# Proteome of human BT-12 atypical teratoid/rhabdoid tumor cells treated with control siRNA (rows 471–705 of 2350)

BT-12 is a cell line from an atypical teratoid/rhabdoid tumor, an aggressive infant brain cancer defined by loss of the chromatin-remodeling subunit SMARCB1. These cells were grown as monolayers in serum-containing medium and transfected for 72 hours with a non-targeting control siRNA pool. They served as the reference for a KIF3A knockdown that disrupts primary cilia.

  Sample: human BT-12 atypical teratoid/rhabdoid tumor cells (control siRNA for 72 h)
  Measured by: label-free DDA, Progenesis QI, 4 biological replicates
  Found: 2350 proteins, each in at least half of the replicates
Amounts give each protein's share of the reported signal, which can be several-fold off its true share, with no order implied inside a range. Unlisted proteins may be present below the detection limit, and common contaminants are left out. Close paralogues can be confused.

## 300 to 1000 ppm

| symbol | accession | description |
| --- | --- | --- |
| CSNK2A1 | P68400 | Casein kinase II subunit alpha |
| CTTN | Q14247 | Src substrate cortactin |
| ESD | P10768 | S-formylglutathione hydrolase |
| RPS23 | P62266 | Small ribosomal subunit protein uS12 |
| SRRM2 | Q9UQ35 | Serine/arginine repetitive matrix protein 2 |
| TARDBP | Q13148 | TAR DNA-binding protein 43 |

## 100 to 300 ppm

| gene | accession | name |
| --- | --- | --- |
| ABCC1 | P33527 | Multidrug resistance-associated protein 1 |
| ACAT2 | Q9BWD1 | Acetyl-CoA acetyltransferase, cytosolic |
| ACSL3 | O95573 | Fatty acid CoA ligase Acsl3 |
| ACTR1A | P61163 | Alpha-centractin |
| ADAR | P55265 | Double-stranded RNA-specific adenosine deaminase |
| AFG3L2 | Q9Y4W6 | Mitochondrial inner membrane m-AAA protease component AFG3L2 |
| AGK | Q53H12 | Acylglycerol kinase, mitochondrial |
| AHSA1 | O95433 | Activator of 90 kDa heat shock protein ATPase homolog 1 |
| AIMP1 | Q12904 | Aminoacyl tRNA synthase complex-interacting multifunctional protein 1 |
| AIMP2 | Q13155 | Aminoacyl tRNA synthase complex-interacting multifunctional protein 2 |
| AKAP12 | Q02952 | A-kinase anchor protein 12 |
| ALYREF | Q86V81 | THO complex subunit 4 |
| ANXA5 | P08758 | Annexin A5 |
| AP2A1 | O95782 | AP-2 complex subunit alpha-1 |
| APMAP | Q9HDC9 | Adipocyte plasma membrane-associated protein |
| APRT | P07741 | Adenine phosphoribosyltransferase |
| ARPC2 | O15144 | Actin-related protein 2/3 complex subunit 2 |
| ATAD3A | Q9NVI7 | ATPase family AAA domain-containing protein 3A |
| ATL3 | Q6DD88 | Atlastin-3 |
| ATP2A2 | P16615 | Sarcoplasmic/endoplasmic reticulum calcium ATPase 2 |
| ATP5MF | P56134 | ATP synthase F(0) complex subunit f, mitochondrial |
| ATP5MK | Q96IX5 | ATP synthase F(0) complex subunit k, mitochondrial |
| ATP6V1A | P38606 | V-type proton ATPase catalytic subunit A |
| ATP6V1B2 | P21281 | V-type proton ATPase subunit B, brain isoform |
| B2M | P61769 | Beta-2-microglobulin |
| CAD | P27708 | Multifunctional protein CAD |
| CAND1 | Q86VP6 | Cullin-associated NEDD8-dissociated protein 1 |
| CAVIN1 | Q6NZI2 | Caveolae-associated protein 1 |
| CCAR1 | Q8IX12 | Cell division cycle and apoptosis regulator protein 1 |
| CCAR2 | Q8N163 | Cell cycle and apoptosis regulator protein 2 |
| CD59 | P13987 | CD59 glycoprotein |
| CDC42 | P60953 | Cell division control protein 42 homolog |
| CHCHD3 | Q9NX63 | MICOS complex subunit MIC19 |
| CKMT1A | P12532 | Creatine kinase U-type, mitochondrial |
| CLIC1 | O00299 | Chloride intracellular channel protein 1 |
| CNDP2 | Q96KP4 | Cytosolic non-specific dipeptidase |
| COLGALT1 | Q8NBJ5 | Procollagen galactosyltransferase 1 |
| COPB1 | P53618 | Coatomer subunit beta |
| COX5A | P20674 | Cytochrome c oxidase subunit 5A, mitochondrial |
| CPSF6 | Q16630 | Cleavage and polyadenylation specificity factor subunit 6 |
| CRYZ | Q08257 | Quinone oxidoreductase |
| CSNK2B | P67870 | Casein kinase II subunit beta |
| CTH | P32929 | Cystathionine gamma-lyase |
| CTPS1 | P17812 | CTP synthase 1 |
| CUL4A | Q13619 | Cullin-4A |
| CXADR | P78310 | Coxsackievirus and adenovirus receptor |
| CYB5R3 | P00387 | NADH-cytochrome b5 reductase 3 |
| DAP3 | P51398 | Small ribosomal subunit protein mS29 |
| DDX21 | Q9NR30 | Nucleolar RNA helicase 2 |
| DDX42 | Q86XP3 | ATP-dependent RNA helicase DDX42 |
| DDX46 | Q7L014 | Probable ATP-dependent RNA helicase DDX46 |
| DECR1 | Q16698 | 2,4-dienoyl-CoA reductase [(3E)-enoyl-CoA-producing], mitochondrial |
| DNAJA3 | Q96EY1 | DnaJ homolog subfamily A member 3, mitochondrial |
| ECI1 | P42126 | Enoyl-CoA delta isomerase 1, mitochondrial |
| EIF2S1 | P05198 | Eukaryotic translation initiation factor 2 subunit 1 |
| EIF2S2 | P20042 | Eukaryotic translation initiation factor 2 subunit 2 |
| EIF3CL | B5ME19 | Eukaryotic translation initiation factor 3 subunit C-like protein |
| EIF3E | P60228 | Eukaryotic translation initiation factor 3 subunit E |
| EIF3G | O75821 | Eukaryotic translation initiation factor 3 subunit G |
| EIF3I | Q13347 | Eukaryotic translation initiation factor 3 subunit I |
| EIF3K | Q9UBQ5 | Eukaryotic translation initiation factor 3 subunit K |
| EIF3L | Q9Y262 | Eukaryotic translation initiation factor 3 subunit L |
| EIF4G1 | Q04637 | Eukaryotic translation initiation factor 4 gamma 1 |
| EIF4H | Q15056 | Eukaryotic translation initiation factor 4H |
| EMC1 | Q8N766 | ER membrane protein complex subunit 1 |
| ERAP1 | Q9NZ08 | Endoplasmic reticulum aminopeptidase 1 |
| ERP44 | Q9BS26 | Endoplasmic reticulum resident protein 44 |
| ETF1 | P62495 | Eukaryotic peptide chain release factor subunit 1 |
| ETHE1 | O95571 | Persulfide dioxygenase ETHE1, mitochondrial |
| FAF2 | Q96CS3 | FAS-associated factor 2 |
| FBL | P22087 | rRNA 2'-O-methyltransferase fibrillarin |
| FDXR | P22570 | NADPH:adrenodoxin oxidoreductase, mitochondrial |
| FERMT2 | Q96AC1 | Fermitin family homolog 2 |
| FKBP10 | Q96AY3 | Peptidyl-prolyl cis-trans isomerase FKBP10 |
| FKBP2 | P26885 | Peptidyl-prolyl cis-trans isomerase FKBP2 |
| FKBP3 | Q00688 | Peptidyl-prolyl cis-trans isomerase FKBP3 |
| FUBP1 | Q96AE4 | Far upstream element-binding protein 1 |
| GART | P22102 | Trifunctional purine biosynthetic protein adenosine-3 |
| GATD3B | A0A0B4J2D5 | Glutamine amidotransferase-like class 1 domain-containing protein 3B, mitochondrial |
| GCN1 | Q92616 | Stalled ribosome sensor GCN1 |
| GET3 | O43681 | ATPase GET3 |
| GLO1 | Q04760 | Lactoylglutathione lyase |
| GNA13 | Q14344 | Guanine nucleotide-binding protein subunit alpha-13 |
| GNB2 | P62879 | Guanine nucleotide-binding protein G(I)/G(S)/G(T) subunit beta-2 |
| GPD2 | P43304 | Glycerol-3-phosphate dehydrogenase, mitochondrial |
| H2AZ2 | Q71UI9 | Histone H2A.V |
| HADH | Q16836 | Hydroxyacyl-coenzyme A dehydrogenase, mitochondrial |
| HARS1 | P12081 | Histidine--tRNA ligase, cytoplasmic |
| HDGF | P51858 | Hepatoma-derived growth factor |
| HDLBP | Q00341 | Vigilin |
| HM13 | Q8TCT9 | Signal peptide peptidase |
| HNRNPUL1 | Q9BUJ2 | Heterogeneous nuclear ribonucleoprotein U-like protein 1 |
| HSDL2 | Q6YN16 | Hydroxysteroid dehydrogenase-like protein 2 |
| IARS2 | Q9NSE4 | Isoleucine--tRNA ligase, mitochondrial |
| IDH1 | O75874 | Isocitrate dehydrogenase [NADP] cytoplasmic |
| ISYNA1 | Q9NPH2 | Inositol-3-phosphate synthase 1 |
| ITGB4 | P16144 | Integrin beta-4 |
| LAMC1 | P11047 | Laminin subunit gamma-1 |
| LAMP1 | P11279 | Lysosome-associated membrane glycoprotein 1 |
| LPCAT1 | Q8NF37 | Lysophosphatidylcholine acyltransferase 1 |
| LRRC59 | Q96AG4 | Leucine-rich repeat-containing protein 59 |
| LRRC8D | Q7L1W4 | Volume-regulated anion channel subunit LRRC8D |
| MACF1 | Q9UPN3 | Microtubule-actin cross-linking factor 1, isoforms 1/2/3/4/5 |
| MAT2A | P31153 | S-adenosylmethionine synthase isoform type-2 |
| MCCC2 | Q9HCC0 | Methylcrotonoyl-CoA carboxylase beta chain, mitochondrial |
| MCM4 | P33991 | DNA replication licensing factor MCM4 |
| MESD | Q14696 | LRP chaperone MESD |
| MRPL37 | Q9BZE1 | Large ribosomal subunit protein mL37 |
| MRPL39 | Q9NYK5 | Large ribosomal subunit protein mL39 |
| MRPS22 | P82650 | Small ribosomal subunit protein mS22 |
| MRPS27 | Q92552 | Small ribosomal subunit protein mS27 |
| MTDH | Q86UE4 | Protein LYRIC |
| MTHFD2 | P13995 | Bifunctional methylenetetrahydrofolate dehydrogenase/cyclohydrolase, mitochondrial |
| MYL12B | O14950 | Myosin regulatory light chain 12B |
| MYL6 | P60660 | Myosin light polypeptide 6 |
| MYO1C | O00159 | Unconventional myosin-Ic |
| MYPN | Q86TC9 | Myopalladin |
| NAPA | P54920 | Alpha-soluble NSF attachment protein |
| NDUFA11 | Q86Y39 | NADH dehydrogenase [ubiquinone] 1 alpha subcomplex subunit 11 |
| NDUFA5 | Q16718 | NADH dehydrogenase [ubiquinone] 1 alpha subcomplex subunit 5 |
| NDUFA8 | P51970 | NADH dehydrogenase [ubiquinone] 1 alpha subcomplex subunit 8 |
| NDUFA9 | Q16795 | NADH dehydrogenase [ubiquinone] 1 alpha subcomplex subunit 9, mitochondrial |
| NDUFS8 | O00217 | NADH dehydrogenase [ubiquinone] iron-sulfur protein 8, mitochondrial |
| NDUFV2 | P19404 | NADH dehydrogenase [ubiquinone] flavoprotein 2, mitochondrial |
| NRP1 | O14786 | Neuropilin-1 |
| NSF | P46459 | Vesicle-fusing ATPase |
| NUDC | Q9Y266 | Nuclear migration protein nudC |
| NUDT21 | O43809 | Cleavage and polyadenylation specificity factor subunit 5 |
| NUMA1 | Q14980 | Nuclear mitotic apparatus protein 1 |
| NUP155 | O75694 | Nuclear pore complex protein Nup155 |
| NUP210 | Q8TEM1 | Nuclear pore membrane glycoprotein 210 |
| OCIAD1 | Q9NX40 | OCIA domain-containing protein 1 |
| OGDHL | Q9ULD0 | 2-oxoglutarate dehydrogenase-like, mitochondrial |
| OLA1 | Q9NTK5 | Obg-like ATPase 1 |
| OPA1 | O60313 | Dynamin-like GTPase OPA1, mitochondrial |
| OTUB1 | Q96FW1 | Ubiquitin thioesterase OTUB1 |
| OXCT1 | P55809 | Succinyl-CoA:3-ketoacid coenzyme A transferase 1, mitochondrial |
| PARP1 | P09874 | Poly [ADP-ribose] polymerase 1 |
| PCK2 | Q16822 | Phosphoenolpyruvate carboxykinase [GTP], mitochondrial |
| PDCD6 | O75340 | Programmed cell death protein 6 |
| PDXK | O00764 | Pyridoxal kinase |
| PFKL | P17858 | ATP-dependent 6-phosphofructokinase, liver type |
| PMPCB | O75439 | Mitochondrial-processing peptidase subunit beta |
| POLDIP2 | Q9Y2S7 | Polymerase delta-interacting protein 2 |
| POR | P16435 | NADPH--cytochrome P450 reductase |
| PPP2CA | P67775 | Serine/threonine-protein phosphatase 2A catalytic subunit alpha isoform |
| PPP2R1A | P30153 | Serine/threonine-protein phosphatase 2A 65 kDa regulatory subunit A alpha isoform |
| PPP2R1B | P30154 | Serine/threonine-protein phosphatase 2A 65 kDa regulatory subunit A beta isoform |
| PSMA4 | P25789 | Proteasome subunit alpha type-4 |
| PSMB2 | P49721 | Proteasome subunit beta type-2 |
| PSMB4 | P28070 | Proteasome subunit beta type-4 |
| PSMB5 | P28074 | Proteasome subunit beta type-5 |
| PSMB7 | Q99436 | Proteasome subunit beta type-7 |
| PSMC3 | P17980 | 26S proteasome regulatory subunit 6A |
| PSMC4 | P43686 | 26S proteasome regulatory subunit 6B |
| PSMC5 | P62195 | 26S proteasome regulatory subunit 8 |
| PSMC6 | P62333 | 26S proteasome regulatory subunit 10B |
| PSMD13 | Q9UNM6 | 26S proteasome non-ATPase regulatory subunit 13 |
| PSMD4 | P55036 | 26S proteasome non-ATPase regulatory subunit 4 |
| PSPC1 | Q8WXF1 | Paraspeckle component 1 |
| PTGES2 | Q9H7Z7 | Prostaglandin E synthase 2 |
| PTGES3 | Q15185 | Prostaglandin E synthase 3 |
| PTK7 | Q13308 | Inactive tyrosine-protein kinase 7 |
| PUF60 | Q9UHX1 | Poly(U)-binding-splicing factor PUF60 |
| QARS1 | P47897 | Glutamine--tRNA ligase |
| RAB18 | Q9NP72 | Ras-related protein Rab-18 |
| RAD23B | P54727 | UV excision repair protein RAD23 homolog B |
| RAP1B | P61224 | Ras-related protein Rap-1b |
| RBM14 | Q96PK6 | RNA-binding protein 14 |
| RCC1 | P18754 | Regulator of chromosome condensation |
| RCC2 | Q9P258 | Protein RCC2 |
| RCN1 | Q15293 | Reticulocalbin-1 |
| RHOC | P08134 | Rho-related GTP-binding protein RhoC |
| RNH1 | P13489 | Ribonuclease inhibitor |
| RNPEP | Q9H4A4 | Aminopeptidase B |
| RPL10 | P27635 | Large ribosomal subunit protein uL16 |
| RPL10A | P62906 | Large ribosomal subunit protein uL1 |
| RPL13A | P40429 | Large ribosomal subunit protein uL13 |
| RPL17 | P18621 | Large ribosomal subunit protein uL22 |
| RPL18 | Q07020 | Large ribosomal subunit protein eL18 |
| RPL24 | P83731 | Large ribosomal subunit protein eL24 |
| RPL6 | Q02878 | Large ribosomal subunit protein eL6 |
| RPL7A | P62424 | Large ribosomal subunit protein eL8 |
| RPL8 | P62917 | Large ribosomal subunit protein uL2 |
| RPS11 | P62280 | Small ribosomal subunit protein uS17 |
| RPS13 | P62277 | Small ribosomal subunit protein uS15 |
| RPS26 | P62854 | Small ribosomal subunit protein eS26 |
| RPS5 | P46782 | Small ribosomal subunit protein uS7 |
| RPS9 | P46781 | Small ribosomal subunit protein uS4 |
| RRM1 | P23921 | Ribonucleoside-diphosphate reductase large subunit |
| SAFB | Q15424 | Scaffold attachment factor B1 |
| SEC31A | O94979 | Protein transport protein Sec31A |
| SET | Q01105 | Protein SET |
| SF3A3 | Q12874 | Splicing factor 3A subunit 3 |
| SKIC8 | Q9GZS3 | Superkiller complex protein 8 |
| SLC25A11 | Q02978 | Mitochondrial 2-oxoglutarate/malate carrier protein |
| SLC39A14 | Q15043 | Metal cation symporter ZIP14 |
| SNRPA | P09012 | U1 small nuclear ribonucleoprotein A |
| SNRPD1 | P62314 | Small nuclear ribonucleoprotein Sm D1 |
| SNRPD2 | P62316 | Small nuclear ribonucleoprotein Sm D2 |
| SQOR | Q9Y6N5 | Sulfide:quinone oxidoreductase, mitochondrial |
| SQSTM1 | Q13501 | Sequestosome-1 |
| SRM | P19623 | Spermidine synthase |
| SRPRB | Q9Y5M8 | Signal recognition particle receptor subunit beta |
| SRSF3 | P84103 | Serine/arginine-rich splicing factor 3 |
| SRSF9 | Q13242 | Serine/arginine-rich splicing factor 9 |
| SSRP1 | Q08945 | FACT complex subunit SSRP1 |
| STXBP1 | P61764 | Syntaxin-binding protein 1 |
| SUPT16H | Q9Y5B9 | FACT complex subunit SPT16 |
| TAGLN | Q01995 | Transgelin |
| TLN1 | Q9Y490 | Talin-1 |
| TMED7 | Q9Y3B3 | Transmembrane emp24 domain-containing protein 7 |
| TMED9 | Q9BVK6 | Transmembrane emp24 domain-containing protein 9 |
| TMEM43 | Q9BTV4 | Transmembrane protein 43 |
| TNPO1 | Q92973 | Transportin-1 |
| TOMM22 | Q9NS69 | Mitochondrial import receptor subunit TOM22 homolog |
| TPM4 | P67936 | Tropomyosin alpha-4 chain |
| TPP1 | O14773 | Tripeptidyl-peptidase 1 |
| TPR | P12270 | Nucleoprotein TPR |
| TPT1 | P13693 | Translationally-controlled tumor protein |
| TRA2B | P62995 | Transformer-2 protein homolog beta |
| TSFM | P43897 | Elongation factor Ts, mitochondrial |
| TXNDC5 | Q8NBS9 | Thioredoxin domain-containing protein 5 |
| TXNL1 | O43396 | Thioredoxin-like protein 1 |
| TXNRD1 | Q16881 | Thioredoxin reductase 1, cytoplasmic |
| UBE2K | P61086 | Ubiquitin-conjugating enzyme E2 K |
| UQCRB | P14927 | Cytochrome b-c1 complex subunit 7 |
| USP14 | P54578 | Ubiquitin carboxyl-terminal hydrolase 14 |
| VPS35 | Q96QK1 | Vacuolar protein sorting-associated protein 35 |